# Proteome of human patient-derived luminal breast cancer tumoroids (1 to 276 of 6627)

Tumoroids are small three-dimensional cultures grown from fresh tumour biopsies. Here they came from early-stage luminal (estrogen- and progesterone-receptor-positive) breast cancers and were profiled as whole cultures. They keep the tumour's epithelial cells but largely lack the immune and stromal environment of the original tissue.

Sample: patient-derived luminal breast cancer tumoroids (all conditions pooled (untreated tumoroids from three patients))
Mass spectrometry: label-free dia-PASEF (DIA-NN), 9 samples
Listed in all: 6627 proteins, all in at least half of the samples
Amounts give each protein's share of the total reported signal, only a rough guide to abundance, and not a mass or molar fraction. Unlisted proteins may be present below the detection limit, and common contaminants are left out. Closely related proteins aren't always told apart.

KRT18 (Keratin, type I cytoskeletal 18): 0.64%; TRAP1 (Heat shock protein 75 kDa, mitochondrial): 0.64%; GAPDH (Glyceraldehyde-3-phosphate dehydrogenase): 0.63%; YWHAE (14-3-3 protein epsilon): 0.54%; H1-3/H1-4 (Histone H1.3): 0.45%; HSP90AA1 (Heat shock protein HSP 90-alpha): 0.45%; KRT8 (Keratin, type II cytoskeletal 8): 0.43%; H4C1 (Histone H4): 0.43%; ATP5F1B (ATP synthase F(1) complex subunit beta, mitochondrial): 0.4%; ACTB/ACTG1 (Actin, cytoplasmic 1): 0.4%; HSPA8 (Heat shock cognate 71 kDa protein): 0.38%; ATP5F1A (ATP synthase F(1) complex subunit alpha, mitochondrial): 0.36%; YWHAZ (14-3-3 protein zeta/delta): 0.36%; ACTN4 (Alpha-actinin-4): 0.35%; TKT (Transketolase): 0.35%; PKM (Pyruvate kinase PKM): 0.35%; MYH9 (Myosin-9): 0.32%; RPL3 (Large ribosomal subunit protein uL3): 0.3%; PRDX1 (Peroxiredoxin-1): 0.29%; TUBA1C (Tubulin alpha-1C chain): 0.29%; TUBB3 (Tubulin beta-3 chain): 0.29%; LGALS4 (Galectin-4): 0.29%; H3-7 (Histone H3-7): 0.29%; ANXA2 (Annexin A2): 0.28%; ANXA5 (Annexin A5): 0.28%; KRT19 (Keratin, type I cytoskeletal 19): 0.28%; TUBA4A (Tubulin alpha-4A chain): 0.27%; AGR2 (Anterior gradient protein 2 homolog): 0.27%.
GPI (Glucose-6-phosphate isomerase): 0.27%; PHB2 (Prohibitin-2): 0.27%; TUBB (Tubulin beta chain): 0.26%; IDH1 (Isocitrate dehydrogenase [NADP] cytoplasmic): 0.25%; PREPL (Prolyl endopeptidase-like): 0.25%; ENO1 (Alpha-enolase): 0.24%; UQCRC2 (Cytochrome b-c1 complex subunit 2, mitochondrial): 0.24%; HSPA5 (Endoplasmic reticulum chaperone BiP): 0.24%; RPS27A (Ubiquitin-ribosomal protein eS31 fusion protein): 0.23%; LDHA (L-lactate dehydrogenase A chain): 0.22%; RPL7 (Large ribosomal subunit protein uL30): 0.22%; RPS9 (Small ribosomal subunit protein uS4): 0.21%; VDAC1 (Non-selective voltage-gated ion channel VDAC1): 0.21%; MT-CO2 (Cytochrome c oxidase subunit 2): 0.21%; LMNA (Prelamin-A/C): 0.21%; LDHB (L-lactate dehydrogenase B chain): 0.21%; PGK1 (Phosphoglycerate kinase 1): 0.21%; GANAB (Neutral alpha-glucosidase AB): 0.2%; CANX (Calnexin): 0.2%; MACROH2A1 (Core histone macro-H2A.1): 0.2%; HSPD1 (60 kDa heat shock protein, mitochondrial): 0.2%; RPL15 (Large ribosomal subunit protein eL15): 0.2%; HSP90AB1 (Heat shock protein HSP 90-beta): 0.2%; HSPA6 (Heat shock 70 kDa protein 6): 0.2%; UBA1 (Ubiquitin-like modifier-activating enzyme 1): 0.2%; GSTP1 (Glutathione S-transferase P): 0.2%; HNRNPA2B1 (Heterogeneous nuclear ribonucleoproteins A2/B1): 0.19%; ATP1A1 (Sodium/potassium-transporting ATPase subunit alpha-1): 0.19%.
H1-5 (Histone H1.5): 0.19%; HSPA9 (Stress-70 protein, mitochondrial): 0.19%; TUBB6 (Tubulin beta-6 chain): 0.19%; ALDOA (Fructose-bisphosphate aldolase A): 0.19%; H2BC18 (Histone H2B type 2-F): 0.18%; ALDH1A1 (Aldehyde dehydrogenase 1A1): 0.18%; H2AC20 (Histone H2A type 2-C): 0.18%; SLC25A5 (ADP/ATP translocase 2): 0.18%; NQO1 (NAD(P)H dehydrogenase [quinone] 1): 0.18%; CLTC (Clathrin heavy chain 1): 0.18%; SLC25A3 (Solute carrier family 25 member 3): 0.18%; EIF4A1 (Eukaryotic initiation factor 4A-I): 0.17%; ATP1B1 (Sodium/potassium-transporting ATPase subunit beta-1): 0.17%; GDI2 (Rab GDP dissociation inhibitor beta): 0.17%; AHCY (Adenosylhomocysteinase): 0.16%; LAMC1 (Laminin subunit gamma-1): 0.16%; CLIC1 (Chloride intracellular channel protein 1): 0.16%; P4HB (Protein disulfide-isomerase): 0.16%; ESYT1 (Extended synaptotagmin-1): 0.16%; ANXA4 (Annexin A4): 0.16%; S100A6 (Protein S100-A6): 0.16%; PRDX3 (Thioredoxin-dependent peroxide reductase, mitochondrial): 0.16%; FASN (Fatty acid synthase): 0.16%; XRCC6 (X-ray repair cross-complementing protein 6): 0.16%; ATP5PB (ATP synthase peripheral stalk subunit b, mitochondrial): 0.16%; PRDX6 (Peroxiredoxin-6): 0.15%; H2BC1 (Histone H2B type 1-A): 0.15%; RPSA (Small ribosomal subunit protein uS2): 0.15%.
HSP90B1 (Endoplasmin): 0.15%; RPS15A (Small ribosomal subunit protein uS8): 0.15%; RPL18 (Large ribosomal subunit protein eL18): 0.15%; CCT8 (T-complex protein 1 subunit theta): 0.15%; PDIA4 (Protein disulfide-isomerase A4): 0.15%; LGALS3BP (Galectin-3-binding protein): 0.15%; LCP1 (Plastin-2): 0.15%; MSN (Moesin): 0.15%; PDIA3 (Protein disulfide-isomerase A3): 0.15%; HSPA1A/HSPA1B (Heat shock 70 kDa protein 1A): 0.15%; PFKL (ATP-dependent 6-phosphofructokinase, liver type): 0.15%; EEF2 (Elongation factor 2): 0.15%; DDOST (Dolichyl-diphosphooligosaccharide--protein glycosyltransferase 48 kDa subunit): 0.15%; RAB1A (Ras-related protein Rab-1A): 0.14%; RPL7A (Large ribosomal subunit protein eL8): 0.14%; SERPINB1 (Leukocyte elastase inhibitor): 0.14%; CAPZA1 (F-actin-capping protein subunit alpha-1): 0.13%; YWHAB (14-3-3 protein beta/alpha): 0.13%; MYL6 (Myosin light polypeptide 6): 0.13%; NPM1 (Nucleophosmin): 0.13%; ACTBL2 (Beta-actin-like protein 2): 0.13%; RPN1 (Dolichyl-diphosphooligosaccharide--protein glycosyltransferase subunit 1): 0.13%; HSPE1 (10 kDa heat shock protein, mitochondrial): 0.13%; MDH1 (Malate dehydrogenase, cytoplasmic): 0.13%; UGT1A6 (UDP-glucuronosyltransferase 1A6): 0.13%; TPM1 (Tropomyosin alpha-1 chain): 0.13%; SPR (Sepiapterin reductase): 0.13%; PPIB (Peptidyl-prolyl cis-trans isomerase B): 0.13%.
HNRNPU (Heterogeneous nuclear ribonucleoprotein U): 0.12%; HMGB1 (High mobility group protein B1): 0.12%; VDAC3 (Non-selective voltage-gated ion channel VDAC3): 0.12%; UGDH (UDP-glucose 6-dehydrogenase): 0.12%; LAMP1 (Lysosome-associated membrane glycoprotein 1): 0.12%; RAB10 (Ras-related protein Rab-10): 0.12%; TST (Thiosulfate sulfurtransferase): 0.12%; RPL6 (Large ribosomal subunit protein eL6): 0.12%; RPL22 (Large ribosomal subunit protein eL22): 0.12%; PDIA6 (Protein disulfide-isomerase A6): 0.12%; STOML2 (Stomatin-like protein 2, mitochondrial): 0.12%; RPS4X (Small ribosomal subunit protein eS4, X isoform): 0.11%; DHX9 (ATP-dependent RNA helicase A): 0.11%; RPL27A (Large ribosomal subunit protein uL15): 0.11%; EZR (Ezrin): 0.11%; RPL27 (Large ribosomal subunit protein eL27): 0.11%; MIF (Macrophage migration inhibitory factor): 0.11%; ANXA6 (Annexin A6): 0.11%; VCP (Transitional endoplasmic reticulum ATPase): 0.11%; MDH2 (Malate dehydrogenase, mitochondrial): 0.11%; XRCC5 (X-ray repair cross-complementing protein 5): 0.11%; RPS25 (Small ribosomal subunit protein eS25): 0.11%; ALDH2 (Aldehyde dehydrogenase, mitochondrial): 0.11%; RPS8 (Small ribosomal subunit protein eS8): 0.11%; TMED10 (Transmembrane emp24 domain-containing protein 10): 0.11%; FAM162A (Protein FAM162A): 0.11%; PHB1 (Prohibitin 1): 0.1%; ATIC (Bifunctional purine biosynthesis protein ATIC): 0.1%.
RPL31 (Large ribosomal subunit protein eL31): 0.1%; ACO2 (Aconitate hydratase, mitochondrial): 0.1%; CYC1 (Cytochrome c1, heme protein, mitochondrial): 0.1%; TALDO1 (Transaldolase): 0.1%; SURF4 (Surfeit locus protein 4): 0.1%; FABP1 (Fatty acid-binding protein, liver): 0.1%; YWHAG (14-3-3 protein gamma): 0.1%; TUFM (Elongation factor Tu, mitochondrial): 0.1%; RACK1 (Small ribosomal subunit protein RACK1): 0.1%; TMED9 (Transmembrane emp24 domain-containing protein 9): 0.1%; RTN4 (Reticulon-4): 0.1%; EEF1G (Elongation factor 1-gamma): 0.1%; DDX39B (Spliceosome RNA helicase DDX39B): 0.099%; ARPC4 (Actin-related protein 2/3 complex subunit 4): 0.099%; NDUFA13 (NADH dehydrogenase [ubiquinone] 1 alpha subcomplex subunit 13): 0.099%; MYH14 (Myosin-14): 0.098%; UGP2 (UTP--glucose-1-phosphate uridylyltransferase): 0.098%; CKMT1A (Creatine kinase U-type, mitochondrial): 0.097%; RPL13 (Large ribosomal subunit protein eL13): 0.097%; TMED7 (Transmembrane emp24 domain-containing protein 7): 0.097%; PRKCSH (Glucosidase 2 subunit beta): 0.097%; RPL5 (Large ribosomal subunit protein uL18): 0.096%; HADHB (Trifunctional enzyme subunit beta, mitochondrial): 0.095%; SPTAN1 (Spectrin alpha chain, non-erythrocytic 1): 0.095%; HNRNPK (Heterogeneous nuclear ribonucleoprotein K): 0.095%; CALM1/CALM2/CALM3 (Calmodulin-1): 0.095%; RAN (GTP-binding nuclear protein Ran): 0.095%; RPS13 (Small ribosomal subunit protein uS15): 0.094%.
ATP5F1C (ATP synthase F(1) complex subunit gamma, mitochondrial): 0.094%; SHMT2 (Serine hydroxymethyltransferase, mitochondrial): 0.094%; IDH2 (Isocitrate dehydrogenase [NADP], mitochondrial): 0.091%; CFL1 (Cofilin-1): 0.091%; LAMP2 (Lysosome-associated membrane glycoprotein 2): 0.091%; NCL (Nucleolin): 0.09%; PPIA (Peptidyl-prolyl cis-trans isomerase A): 0.09%; RPS5 (Small ribosomal subunit protein uS7): 0.089%; GOT2 (Aspartate aminotransferase, mitochondrial): 0.089%; CCT3 (T-complex protein 1 subunit gamma): 0.088%; EFHD1 (EF-hand domain-containing protein D1): 0.087%; ARHGDIA (Rho GDP-dissociation inhibitor 1): 0.087%; PRDX4 (Peroxiredoxin-4): 0.087%; SPTBN1 (Spectrin beta chain, non-erythrocytic 1): 0.086%; YWHAQ (14-3-3 protein theta): 0.086%; PPP2R1A (Serine/threonine-protein phosphatase 2A 65 kDa regulatory subunit A alpha isoform): 0.086%; LRPPRC (Leucine-rich PPR motif-containing protein, mitochondrial): 0.085%; PLEC (Plectin): 0.084%; RPL4 (Large ribosomal subunit protein uL4): 0.084%; TPI1 (Triosephosphate isomerase): 0.084%; CNDP2 (Cytosolic non-specific dipeptidase): 0.084%; SQOR (Sulfide:quinone oxidoreductase, mitochondrial): 0.084%; GOT1 (Aspartate aminotransferase, cytoplasmic): 0.084%; RPL13A (Large ribosomal subunit protein uL13): 0.083%; RPN2 (Dolichyl-diphosphooligosaccharide--protein glycosyltransferase subunit 2): 0.083%; EPCAM (Epithelial cell adhesion molecule): 0.083%; DARS1 (Aspartate--tRNA ligase, cytoplasmic): 0.082%; ALDH18A1 (Delta-1-pyrroline-5-carboxylate synthase): 0.082%.
GSTO1 (Glutathione S-transferase omega-1): 0.081%; HSPB1 (Heat shock protein beta-1): 0.081%; SORD (Sorbitol dehydrogenase): 0.081%; SARS1 (Serine--tRNA ligase, cytoplasmic): 0.081%; ECH1 (Delta(3,5)-Delta(2,4)-dienoyl-CoA isomerase, mitochondrial): 0.081%; PSME1 (Proteasome activator complex subunit 1): 0.08%; ARF1 (ADP-ribosylation factor 1): 0.08%; HNRNPR (Heterogeneous nuclear ribonucleoprotein R): 0.08%; EPPK1 (Epiplakin): 0.079%; ATP5MF (ATP synthase F(0) complex subunit f, mitochondrial): 0.079%; RTN3 (Reticulon-3): 0.079%; CAP1 (Adenylyl cyclase-associated protein 1): 0.079%; IQGAP1 (Ras GTPase-activating-like protein IQGAP1): 0.079%; GPA33 (Cell surface A33 antigen): 0.079%; HYOU1 (Hypoxia up-regulated protein 1): 0.079%; SCAMP2 (Secretory carrier-associated membrane protein 2): 0.079%; RPL10A (Large ribosomal subunit protein uL1): 0.079%; RPL24 (Large ribosomal subunit protein eL24): 0.079%; MGST1 (Microsomal glutathione S-transferase 1): 0.078%; COX4I1 (Cytochrome c oxidase subunit 4 isoform 1, mitochondrial): 0.077%; TUBB4B (Tubulin beta-4B chain): 0.077%; RPS3 (Small ribosomal subunit protein uS3): 0.076%; FLNA (Filamin-A): 0.076%; DYNC1H1 (Cytoplasmic dynein 1 heavy chain 1): 0.076%; CYB5A (Cytochrome b5): 0.076%; GSTM3 (Glutathione S-transferase Mu 3): 0.076%; SLC3A2 (Amino acid transporter heavy chain SLC3A2): 0.076%; HNRNPA1 (Heterogeneous nuclear ribonucleoprotein A1): 0.075%.
PYGB (Glycogen phosphorylase, brain form): 0.075%; SFXN1 (Sideroflexin-1): 0.075%; RPL21 (Large ribosomal subunit protein eL21): 0.075%; H3C1/H3-3A/H3C15 (Histone H3.1): 0.075%; C1QBP (Complement component 1 Q subcomponent-binding protein, mitochondrial): 0.074%; MVP (Major vault protein): 0.074%; RPLP0 (Large ribosomal subunit protein uL10): 0.073%; NARS1 (Asparagine--tRNA ligase, cytoplasmic): 0.073%; HSPA4 (Heat shock 70 kDa protein 4): 0.073%; MGST2 (Microsomal glutathione S-transferase 2): 0.072%; CCT5 (T-complex protein 1 subunit epsilon): 0.072%; LMAN2 (Vesicular integral-membrane protein VIP36): 0.072%; TAGLN2 (Transgelin-2): 0.071%; HSPA1L (Heat shock 70 kDa protein 1-like): 0.071%; RPS11 (Small ribosomal subunit protein uS17): 0.071%; RPL14 (Large ribosomal subunit protein eL14): 0.071%; RPS10 (Small ribosomal subunit protein eS10): 0.071%; TUBB4A (Tubulin beta-4A chain): 0.071%; ERO1A (ERO1-like protein alpha): 0.07%; CALR (Calreticulin): 0.07%; AK2 (Adenylate kinase 2, mitochondrial): 0.07%; IMMT (MICOS complex subunit MIC60): 0.07%; ATP5MG (ATP synthase F(0) complex subunit g, mitochondrial): 0.069%; NONO (Non-POU domain-containing octamer-binding protein): 0.069%; GMDS (GDP-mannose 4,6 dehydratase): 0.069%; CCT4 (T-complex protein 1 subunit delta): 0.069%; RPL35 (Large ribosomal subunit protein uL29): 0.069%; SET (Protein SET): 0.069%.
ARFGEF1 (Brefeldin A-inhibited guanine nucleotide-exchange protein 1): 0.069%; PGD (6-phosphogluconate dehydrogenase, decarboxylating): 0.069%; PSME2 (Proteasome activator complex subunit 2): 0.069%; TSPAN8 (Tetraspanin-8): 0.069%; VIL1 (Villin-1): 0.068%; HNRNPC (Heterogeneous nuclear ribonucleoproteins C1/C2): 0.068%; SND1 (Staphylococcal nuclease domain-containing protein 1): 0.068%; ETFB (Electron transfer flavoprotein subunit beta): 0.068%; COPG1 (Coatomer subunit gamma-1): 0.068%; KPNB1 (Importin subunit beta-1): 0.068%; GSR (Glutathione reductase, mitochondrial): 0.068%; TARS1 (Threonine--tRNA ligase 1, cytoplasmic): 0.068%; PAFAH1B3 (Platelet-activating factor acetylhydrolase IB subunit alpha1): 0.068%; UQCRFS1 (Cytochrome b-c1 complex subunit Rieske, mitochondrial): 0.068%; PCK2 (Phosphoenolpyruvate carboxykinase [GTP], mitochondrial): 0.067%; GFUS (GDP-L-fucose synthase): 0.067%; DECR1 (2,4-dienoyl-CoA reductase [(3E)-enoyl-CoA-producing], mitochondrial): 0.067%; RPS16 (Small ribosomal subunit protein uS9): 0.067%; PRDX2 (Peroxiredoxin-2): 0.067%; CD59 (CD59 glycoprotein): 0.067%; PSMD5 (26S proteasome non-ATPase regulatory subunit 5): 0.067%; RPS3A (Small ribosomal subunit protein eS1): 0.066%; RAB7A (Ras-related protein Rab-7a): 0.066%; ATP5PO (ATP synthase peripheral stalk subunit OSCP, mitochondrial): 0.066%.

Luminal epithelial character shows in the high ranking of keratins 8, 18 and 19 and of AGR2, an estrogen-linked secretory protein typical of luminal breast cancer. Glycolytic enzymes, chaperones such as HSP90AA1, HSPA8 and TRAP1, and mitochondrial ATP synthase subunits also sit near the top, as expected for proliferating cultured tumour cells. The nine replicates come from tumoroids of only three patients, so they are repeat samples rather than nine independent individuals.